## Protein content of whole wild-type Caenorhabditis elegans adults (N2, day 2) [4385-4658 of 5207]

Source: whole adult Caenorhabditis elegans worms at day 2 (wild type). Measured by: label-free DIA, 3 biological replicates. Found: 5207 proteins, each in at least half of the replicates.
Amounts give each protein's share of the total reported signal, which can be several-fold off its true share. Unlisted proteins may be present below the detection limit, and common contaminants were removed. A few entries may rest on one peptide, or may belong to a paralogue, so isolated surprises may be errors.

| gene | protein name | abundance (ppm) | detected in |
| --- | --- | --- | --- |
| dyrb-1 | Dynein light chain roadblock | 5.4 | 3/3 |
| unc-119 | Protein unc-119 | 5.4 | 2/3 |
| madd-3 | Probable dual specificity protein kinase madd-3 | 5.4 | 3/3 |
| col-118 | Nematode cuticle collagen N-terminal domain-containing protein | 5.4 | 3/3 |
| B0513.4 | Transposase | 5.4 | 3/3 |
| tin-10 | Mitochondrial import inner membrane translocase subunit Tim10 | 5.4 | 3/3 |
| psf-2 | Probable DNA replication complex GINS protein PSF2 | 5.4 | 3/3 |
| cyp-34a8 | CYtochrome P450 family | 5.3 | 3/3 |
| cert-1 | Ceramide transfer protein | 5.3 | 2/3 |
| CELE_K10B3.1 | Small EDRK-rich factor-like N-terminal domain-containing protein | 5.3 | 3/3 |
| CELE_F46F11.8 | C2H2-type domain-containing protein | 5.3 | 3/3 |
| CELE_ZK1248.5 | DUF1248 domain-containing protein | 5.3 | 3/3 |
| spdl-1 | Spindly-like protein spdl-1 | 5.3 | 3/3 |
| cnt-1 | Arf-GAP with ANK repeat and PH domain-containing protein cnt-1 | 5.3 | 3/3 |
| snpc-4 | snRNA-activating protein complex subunit 4 homolog | 5.3 | 3/3 |
| CELE_Y54G9A.5 | BgtE | 5.3 | 3/3 |
| CELE_Y74C10AL.2 | Transmembrane protein 50A | 5.3 | 3/3 |
| CELE_F59A6.12 | C6 domain-containing protein | 5.3 | 3/3 |
| CELE_F11G11.5 | Membrane protein BRI3 | 5.2 | 3/3 |
| mtre-1 | Uncharacterized protein mtre-1 | 5.2 | 2/3 |
| trxr-2 | Probable glutathione reductase 2 | 5.2 | 3/3 |
| riok-3 | Serine/threonine-protein kinase RIO3 | 5.2 | 3/3 |
| CELE_F59E11.5 | T20D4.11-like domain-containing protein | 5.2 | 3/3 |
| CELE_F58E6.5 | Major sperm protein | 5.2 | 3/3 |
| tmem-131 | Transmembrane protein 131 homolog | 5.2 | 3/3 |
| CELE_F26A1.1 | Non-structural maintenance of chromosomes element 4 | 5.2 | 3/3 |
| nrde-2 | Nuclear exosome regulator NRDE2 | 5.2 | 3/3 |
| tbce-1 | Tubulin-specific chaperone E | 5.2 | 2/3 |
| pph-4.2/pph-4.1 | Serine/threonine-protein phosphatase 4 catalytic subunit 2 | 5.2 | 3/3 |
| cyh-1 | Cyclin-H | 5.2 | 3/3 |
| mrps-18.c | 28S ribosomal protein S18c, mitochondrial | 5.2 | 3/3 |
| cyp-25a3 | Cytochrome P450 | 5.1 | 3/3 |
| C05C10.7 | Uncharacterized protein | 5.1 | 3/3 |
| smg-7 | DNA/RNA-binding domain-containing protein | 5.1 | 3/3 |
| hch-1 | Zinc metalloproteinase nas-34 | 5.1 | 3/3 |
| CELE_F47B8.8 | Aminopeptidase N-like N-terminal domain-containing protein | 5.1 | 3/3 |
| hcp-6 | Condensin-2 complex subunit hcp-6 | 5.1 | 3/3 |
| lin-26 | Transcription factor lin-26 | 5.1 | 3/3 |
| tbc-17 | Rab-GAP TBC domain-containing protein | 5.1 | 3/3 |
| hinf-1 | C2H2-type domain-containing protein | 5.1 | 3/3 |
| R166.3 | Uncharacterized protein R166.3 | 5.1 | 3/3 |
| ugt-39 | glucuronosyltransferase | 5.1 | 3/3 |
| hex-3 | beta-N-acetylhexosaminidase | 5.1 | 3/3 |
| lam-3 | Laminin subunit alpha lam-3 | 5.1 | 3/3 |
| ccm-3 | Programmed cell death protein 10 homolog | 5.1 | 3/3 |
| C49A9.5 | Uncharacterized protein | 5.1 | 3/3 |
| add-2 | Adducin-related protein 2 | 5.1 | 2/3 |
| mct-5 | Major facilitator superfamily (MFS) profile domain-containing protein | 5.1 | 3/3 |
| ttyh-1 | Protein tweety homolog 1 | 5.1 | 3/3 |
| mut-16 | MUTator | 5 | 3/3 |
| CELE_F49C12.7 | CHK kinase-like domain-containing protein | 5 | 3/3 |
| dpy-31 | Zinc metalloproteinase dpy-31 | 5 | 3/3 |
| atg-16.2 | Autophagic-related protein 16.2 | 5 | 3/3 |
| knl-3 | Kinetochore NuLl | 5 | 3/3 |
| sir-2.1 | NAD-dependent protein deacetylase sir-2.1 | 5 | 3/3 |
| ZK1236.1 | Translation factor GUF1 homolog, mitochondrial | 5 | 3/3 |
| CELE_ZK1053.2 | Uncharacterized protein | 5 | 3/3 |
| aat-9 | Amino acid transporter | 5 | 3/3 |
| jac-1 | Juxtamembrane domain-associated catenin | 4.9 | 3/3 |
| dhhc-4 | Zinc finger DHHC domain-containing protein 4 | 4.9 | 3/3 |
| clec-196 | C-type lectin domain-containing protein | 4.9 | 3/3 |
| epg-7 | Autophagy-related protein 11 C-terminal domain-containing protein | 4.9 | 3/3 |
| chd-7 | Chromodomain and Helicase Domain protein | 4.9 | 3/3 |
| sao-1 | Suppressor of aph-1 | 4.9 | 3/3 |
| acl-4 | Phospholipid/glycerol acyltransferase domain-containing protein | 4.9 | 2/3 |
| wdr-48 | WD repeat-containing protein 48 homolog | 4.9 | 3/3 |
| afd-1 | Afadin | 4.9 | 3/3 |
| homt-1 | Alpha N-terminal protein methyltransferase 1 | 4.9 | 3/3 |
| rme-6 | Receptor-mediated endocytosis protein 6 | 4.9 | 3/3 |
| pix-1 | SH3 domain-containing protein | 4.9 | 3/3 |
| lips-17 | LIPaSe related | 4.9 | 3/3 |
| xpc-1 | XPC (Xeroderma Pigmentosum group C) DNA repair gene homolog | 4.9 | 3/3 |
| CELE_K07H8.2 | SLC41A/MgtE integral membrane domain-containing protein | 4.9 | 3/3 |
| B0393.9 | Insulin/EGF-Receptor L Domain protein | 4.9 | 3/3 |
| CELE_F52G2.3 | RSD-2 N-terminal domain-containing protein | 4.9 | 3/3 |
| CELE_K12H6.6 | TLC domain-containing protein | 4.8 | 3/3 |
| CELE_T09F3.2 | Carrier protein (C2) | 4.8 | 3/3 |
| smi-1 | Gem-associated protein 2 | 4.8 | 3/3 |
| cest-1.2 | Carboxylic ester hydrolase | 4.8 | 3/3 |
| dhs-5 | Uncharacterized oxidoreductase dhs-5 | 4.8 | 3/3 |
| CELE_R07E5.4 | Gamma interferon inducible lysosomal thiol reductase | 4.8 | 3/3 |
| cpg-4 | Chondroitin proteoglycan 4 | 4.8 | 3/3 |
| T07F12.1 | Steroid-phosphate phosphatase | 4.8 | 3/3 |
| tgn-38 | Trans-Golgi network integral membrane protein 2 | 4.8 | 3/3 |
| obr-3 | PH domain-containing protein | 4.8 | 3/3 |
| CELE_F25H9.6 | Flavoprotein domain-containing protein | 4.8 | 3/3 |
| wrn-1 | ATP-dependent helicase wrn-1 | 4.8 | 3/3 |
| sel-5 | Serine/threonine-protein kinase sel-5 | 4.8 | 3/3 |
| maea-1 | E3 ubiquitin-protein transferase MAEA | 4.8 | 3/3 |
| ceh-92 | Homeobox-cysteine loop-homeobox domain-containing protein | 4.8 | 3/3 |
| CELE_T19B4.5 | Uncharacterized protein | 4.8 | 3/3 |
| CELE_F10D7.5 | RING-type E3 ubiquitin transferase | 4.7 | 3/3 |
| CELE_F09E10.7 | DUF4440 domain-containing protein | 4.7 | 3/3 |
| lfe-2 | Inositol-trisphosphate 3-kinase homolog | 4.7 | 3/3 |
| hpo-6 | CUB_2 domain-containing protein | 4.7 | 2/3 |
| nas-9 | Zinc metalloproteinase nas-9 | 4.7 | 3/3 |
| C34C12.7 | Uncharacterized protein C34C12.7 | 4.7 | 3/3 |
| apd-3 | AP-3 complex subunit delta | 4.7 | 3/3 |
| cyk-1 | WAPL domain-containing protein | 4.7 | 3/3 |
| clec-84 | C-type lectin domain-containing protein | 4.7 | 2/3 |
| fbxl-4 | F-box domain-containing protein | 4.7 | 3/3 |
| CELE_R12C12.9 | Lysosomal cobalamin transporter | 4.7 | 3/3 |
| CELE_F48D6.4 | 28S ribosomal protein S36, mitochondrial | 4.7 | 3/3 |
| CELE_Y41D4B.4 | TPR-like protein | 4.7 | 3/3 |
| gld-4 | Poly(A) RNA polymerase gld-4 | 4.7 | 3/3 |
| CELE_F13H8.11 | Lipase_GDSL domain-containing protein | 4.7 | 3/3 |
| rnh-2 | Ribonuclease H2 subunit A | 4.7 | 3/3 |
| aps-2 | AP complex subunit sigma | 4.7 | 2/3 |
| CELE_F35G2.1 | Sulfhydryl oxidase | 4.7 | 3/3 |
| rpac-19 | Probable DNA-directed RNA polymerases I and III subunit RPAC2 | 4.7 | 3/3 |
| pept-2 | Peptide transporter family 2 | 4.7 | 3/3 |
| vps-60 | Charged multivesicular body protein 5 | 4.7 | 2/3 |
| sup-36 | SUPpressor | 4.7 | 3/3 |
| C05C10.2 | Uncharacterized ATP-dependent helicase C05C10.2 | 4.7 | 3/3 |
| xpa-1 | XPA C-terminal domain-containing protein | 4.7 | 3/3 |
| unc-51 | Serine/threonine-protein kinase unc-51 | 4.7 | 3/3 |
| pcaf-1 | histone acetyltransferase | 4.7 | 2/3 |
| szy-20 | Suppressor of zyg-1 protein 20 | 4.7 | 3/3 |
| CELE_F44E2.10 | Malectin domain-containing protein | 4.7 | 3/3 |
| ttc-36 | Tetratricopeptide repeat protein 36 | 4.6 | 3/3 |
| maa-1 | ACB domain-containing protein | 4.6 | 3/3 |
| orc-4 | ORC (Origin Recognition Complex) subunit | 4.6 | 3/3 |
| cks-1 | Cyclin-dependent kinases regulatory subunit | 4.6 | 3/3 |
| ndx-1 | Putative nudix hydrolase 1 | 4.6 | 2/3 |
| C01H6.4 | Flavin-containing monooxygenase | 4.6 | 3/3 |
| sut-6 | FHA domain-containing protein | 4.6 | 3/3 |
| bli-2 | Nematode cuticle collagen N-terminal domain-containing protein | 4.6 | 3/3 |
| par-2 | RING-type domain-containing protein | 4.6 | 3/3 |
| skr-7 | Skp1-related protein | 4.6 | 3/3 |
| pho-5 | Putative acid phosphatase 5 | 4.6 | 3/3 |
| sec-15 | Exocyst complex component 6 | 4.6 | 3/3 |
| nduo-4 | NADH-ubiquinone oxidoreductase chain 4 | 4.6 | 3/3 |
| acbp-6 | ACB domain-containing protein | 4.6 | 3/3 |
| CELE_T20D4.12 | T20D4.11-like domain-containing protein | 4.6 | 3/3 |
| pap-1 | Poly(A) polymerase | 4.6 | 3/3 |
| ncx-3 | Calx-beta domain-containing protein | 4.6 | 2/3 |
| CELE_Y57G11A.4 | DOMON domain-containing protein | 4.6 | 3/3 |
| CELE_F53B3.5 | Conserved plasma membrane protein | 4.6 | 2/3 |
| dom-3 | Decapping nuclease dom-3 | 4.5 | 3/3 |
| CELE_Y49E10.21 | RAD50-interacting protein 1 | 4.5 | 3/3 |
| CELE_F56D5.3 | NADH:flavin oxidoreductase/NADH oxidase N-terminal domain-containing protein | 4.5 | 2/3 |
| evl-20 | ADP-ribosylation factor-like protein 2 | 4.5 | 3/3 |
| CELE_F25H9.7 | Succinate dehydrogenase assembly factor 3 | 4.5 | 3/3 |
| CELE_D1007.8 | Nucleic acid-binding, OB-fold protein | 4.5 | 3/3 |
| CELE_M01G5.1 | Casc1_N domain-containing protein | 4.5 | 3/3 |
| ZK512.8 | Uncharacterized protein ZK512.8 | 4.5 | 3/3 |
| wip-1 | WH2 domain-containing protein | 4.5 | 2/3 |
| gkow-1 | G-patch domain and KOW motifs-containing protein homolog 1 | 4.5 | 3/3 |
| B0336.13 | Transcription initiation factor IIA small chain homolog | 4.5 | 3/3 |
| nsy-1 | Mitogen-activated protein kinase kinase kinase nsy-1 | 4.5 | 3/3 |
| CELE_Y59A8B.12 | MATH domain-containing protein | 4.5 | 3/3 |
| pqn-68 | D-aminoacyl-tRNA deacylase | 4.4 | 2/3 |
| gpaa-1 | Chitin synthase | 4.4 | 3/3 |
| inpp-4b | Inositol polyphosphate-4-phosphatase | 4.4 | 3/3 |
| atpA | ATP synthase subunit alpha | 4.4 | 3/3 |
| mbug-1 | CUB-like domain-containing protein | 4.4 | 2/3 |
| xnp-1 | Transcriptional regulator ATRX homolog | 4.4 | 3/3 |
| farl-11 | DUF3402 domain-containing protein | 4.4 | 3/3 |
| ddx-35 | Probable ATP-dependent RNA helicase DHX35 homolog | 4.4 | 3/3 |
| cpg-3 | Chondroitin proteoglycan 3 | 4.4 | 3/3 |
| ttr-21 | Transthyretin-like family protein | 4.4 | 3/3 |
| adpr-1 | WD and tetratricopeptide repeats protein 1 | 4.4 | 3/3 |
| div-1 | DNA polymerase alpha subunit B | 4.4 | 3/3 |
| prp-38 | Pre-mRNA-splicing factor 38 | 4.4 | 3/3 |
| lbp-8 | Fatty acid-binding protein homolog 8 | 4.4 | 3/3 |
| CELE_W09B6.4 | Elongator complex protein 5 | 4.3 | 2/3 |
| melo-1 | RRM domain-containing protein | 4.3 | 3/3 |
| cnnm-1 | Metal transporter cnnm-1 | 4.3 | 3/3 |
| aka-1 | FYVE-type domain-containing protein | 4.3 | 3/3 |
| aap-1 | Phosphoinositide 3-kinase adapter subunit | 4.3 | 3/3 |
| bath-41 | BTB and MATH domain-containing protein 41 | 4.3 | 2/3 |
| der-2 | Derlin-2 | 4.3 | 3/3 |
| cyp-37a1 | CYtochrome P450 family | 4.3 | 3/3 |
| panl-2 | PolyA-specific ribonuclease subunit panl-2 | 4.3 | 3/3 |
| rad-54.b | DNA repair and recombination protein RAD54-like | 4.3 | 3/3 |
| test-1 | Thyroglobulin type-1 domain-containing protein | 4.3 | 3/3 |
| CELE_Y62E10A.24 | Ribonuclease P protein subunit p20 | 4.3 | 3/3 |
| gst-24 | glutathione transferase | 4.3 | 2/3 |
| CELE_Y56A3A.7 | Homeobox protein cut-like | 4.3 | 3/3 |
| inso-1 | BTB domain-containing protein | 4.3 | 3/3 |
| CELE_Y37H2A.14 | Transmembrane protein | 4.2 | 3/3 |
| CELE_F55G11.2 | CUB-like domain-containing protein | 4.2 | 3/3 |
| txdc-15 | Thioredoxin domain-containing protein | 4.2 | 2/3 |
| cyp-44A1 | Probable cytochrome P450 CYP44 | 4.2 | 3/3 |
| CELE_F45F2.9 | 5'-deoxynucleotidase HDDC2 | 4.2 | 3/3 |
| B0205.8 | TFG domain-containing protein | 4.2 | 3/3 |
| mtk-1 | Protein kinase domain-containing protein | 4.2 | 2/3 |
| chaf-1 | Chromatin assembly factor 1 subunit A dimerization domain-containing protein | 4.2 | 3/3 |
| kle-2 | Condensin-2 complex subunit kle-2 | 4.2 | 3/3 |
| nhr-86/nhr-213/nhr-115/… | Nuclear hormone receptor family member nhr-86 | 4.2 | 3/3 |
| CELE_F33G12.7 | Uncharacterized protein | 4.2 | 3/3 |
| CELE_T23G11.4 | Hepatocellular carcinoma-associated antigen 59 | 4.2 | 3/3 |
| fath-1 | Fatty acid 2-hydroxylase | 4.2 | 2/3 |
| rbg-2 | Rab3 GTPase-activating protein regulatory subunit | 4.2 | 3/3 |
| clec-66 | C-type lectin domain-containing protein | 4.2 | 3/3 |
| cpb-3 | Cytoplasmic polyadenylation element-binding protein 3 | 4.2 | 3/3 |
| nssp-63 | UPAR/Ly6 domain-containing protein | 4.2 | 2/3 |
| CELE_Y17G7B.17 | Myeloid leukemia factor | 4.2 | 3/3 |
| CELE_T22C1.1 | UBR-type domain-containing protein | 4.2 | 3/3 |
| cal-5 | EF-hand domain-containing protein | 4.2 | 3/3 |
| tfbm-1 | Dimethyladenosine transferase 1, mitochondrial | 4.2 | 3/3 |
| C56A3.8 | Phosphatidylinositol 4-kinase type 2 | 4.1 | 3/3 |
| slc-25a42 | Mitochondrial coenzyme A transporter SLC25A42 | 4.1 | 2/3 |
| CELE_F08F8.9 | Uncharacterized protein | 4.1 | 3/3 |
| rde-8 | RNase NYN domain-containing protein | 4.1 | 3/3 |
| gad-3 | Probable aldehyde oxidase gad-3 | 4.1 | 3/3 |
| sac-2 | SAC domain-containing protein | 4.1 | 3/3 |
| esyt-2 | C2 domain-containing protein | 4.1 | 3/3 |
| CELE_R04D3.2 | Uncharacterized protein | 4.1 | 3/3 |
| decr-1.3 | Probable 2,4-dienoyl-CoA reductase 3 [(3E)-enoyl-CoA-producing] | 4.1 | 3/3 |
| spp-8 | Saposin B-type domain-containing protein | 4.1 | 3/3 |
| CELE_D2045.9 | Glycosyltransferase 25 family member | 4.1 | 3/3 |
| F42H10.2 | Uncharacterized protein F42H10.2 | 4.1 | 3/3 |
| fbxc-52 | F-box C protein | 4.1 | 2/3 |
| bigr-1 | HAD family phosphatase | 4.1 | 3/3 |
| cyp-33e1 | CYtochrome P450 family | 4.1 | 2/3 |
| fcho-1 | FCH domain only protein 2 | 4.1 | 3/3 |
| bgal-1 | Beta-galactosidase | 4.1 | 3/3 |
| bec-1 | Beclin homolog | 4.1 | 3/3 |
| samp-1 | Transmembrane protein 201 homolog | 4.1 | 3/3 |
| CELE_M04C9.3 | Pyroglutamyl-peptidase 1 | 4.1 | 3/3 |
| CELE_Y57G11C.40 | DUF19 domain-containing protein | 4.1 | 3/3 |
| fpn-1.1 | Solute carrier family 40 member | 4 | 3/3 |
| CELE_F46B6.6 | Tr-type G domain-containing protein | 4 | 3/3 |
| rgr-1 | Mediator of RNA polymerase II transcription subunit 14 | 4 | 3/3 |
| abhd-12 | Serine aminopeptidase S33 domain-containing protein | 4 | 3/3 |
| lrpr-1 | RAP domain-containing protein | 4 | 3/3 |
| exoc-7 | Exocyst complex component 7 | 4 | 3/3 |
| CELE_F35H10.6 | Spindle and kinetochore-associated protein 2 | 4 | 2/3 |
| golg-5 | Golgin-84 | 4 | 3/3 |
| CELE_Y48G1C.8 | OTU domain-containing protein | 4 | 3/3 |
| cyld-1 | ubiquitinyl hydrolase 1 | 4 | 3/3 |
| zfp-1 | Zinc finger protein zfp-1 | 4 | 3/3 |
| C27D8.4 | NAD-dependent epimerase/dehydratase domain-containing protein | 4 | 3/3 |
| CELE_R11H6.4 | Shugoshin_C domain-containing protein | 4 | 3/3 |
| appg-2 | Activated in Blocked Unfolded protein response | 4 | 3/3 |
| lab-2 | Long Arms of the Bivalent protein | 4 | 3/3 |
| pri-2 | DNA primase large subunit | 4 | 3/3 |
| fbf-2/fbf-1 | Fem-3 mRNA-binding factor 2 | 4 | 2/3 |
| CELE_T04H1.5 | G patch domain-containing protein 11 | 4 | 3/3 |
| glt-4 | Putative sodium-dependent excitatory amino acid transporter glt-4 | 3.9 | 2/3 |
| rcor-1 | REST corepressor rcor-1 | 3.9 | 3/3 |
| fli-1 | Protein flightless-1 homolog | 3.9 | 2/3 |
| CELE_T28F3.8 | EGF-like domain-containing protein | 3.9 | 3/3 |
| dcap-2 | m7GpppN-mRNA hydrolase dcap-2 | 3.9 | 3/3 |
| set-14 | SET domain-containing protein 14 | 3.9 | 3/3 |
| alkb-1 | Fe2OG dioxygenase domain-containing protein | 3.9 | 3/3 |
| C29F7.1 | CHK kinase-like domain-containing protein | 3.9 | 3/3 |
| noca-1 | Non-centrosomal microtubule array protein 1 | 3.9 | 3/3 |
| lsm-8 | U6 snRNA-associated Sm-like protein LSm8 | 3.9 | 3/3 |
| CELE_F56C11.5 | MARVEL domain-containing protein | 3.9 | 3/3 |
| C53B7.3 | DUF7107 domain-containing protein | 3.9 | 3/3 |
| pcyt-2.2 | ethanolamine-phosphate cytidylyltransferase | 3.9 | 3/3 |
| CELE_R144.10 | Coiled-coil domain-containing protein 25 | 3.9 | 3/3 |
| CELE_K07F5.14 | NUC153 domain-containing protein | 3.9 | 3/3 |
| fkb-7 | peptidylprolyl isomerase | 3.9 | 3/3 |
| lin-65 | LIN-65L | 3.8 | 3/3 |
| gpa-12 | Guanine nucleotide-binding protein alpha-12 subunit | 3.8 | 2/3 |
| CELE_H18N23.2 | Protein phosphatase 1 regulatory subunit | 3.8 | 3/3 |
| hum-2 | Myosin motor domain-containing protein | 3.8 | 3/3 |
| tftc-3 | TPR_REGION domain-containing protein | 3.8 | 3/3 |
| CELE_E03H12.7 | Uncharacterized protein | 3.8 | 3/3 |
| trr-1 | Transcription-associated protein 1 | 3.8 | 3/3 |
| chaf-2 | CAF1B/HIR1 beta-propeller domain-containing protein | 3.8 | 3/3 |
| sas-6 | Spindle assembly abnormal protein 6 | 3.8 | 3/3 |
| snf-5 | Sodium-dependent transporter snf-5 | 3.8 | 2/3 |
| ZK673.1 | Uncharacterized protein ZK673.1 | 3.8 | 2/3 |
| sqrd-1 | FAD/NAD(P)-binding domain-containing protein | 3.8 | 2/3 |
| CELE_T26A8.4 | C3H1-type domain-containing protein | 3.8 | 2/3 |
| imp-1 | IntraMembrane Protease (IMPAS) family | 3.8 | 3/3 |
| mtm-6 | Phosphatidylinositol-3,5-bisphosphate 3-phosphatase MTMR6 | 3.8 | 3/3 |
| cus-2 | 17S U2 SnRNP complex component HTATSF1 | 3.8 | 3/3 |
| W03G11.3 | Putative alpha-L-fucosidase | 3.8 | 3/3 |
| nprl-2 | Nitrogen permease regulator 2 | 3.7 | 2/3 |